1-Methylhypoxanthine

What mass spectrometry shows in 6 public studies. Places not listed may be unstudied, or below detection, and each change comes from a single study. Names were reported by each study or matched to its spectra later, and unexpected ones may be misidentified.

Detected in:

  urine (Homo sapiens); 2 studies
  cecum (Mus musculus with Escherichia coli); 1 study
  cecum (Mus musculus); 1 study
  cecal contents (Mus musculus); 1 study
  blood plasma (Rattus norvegicus); 1 study
  feces (microbial community with Homo sapiens); 1 study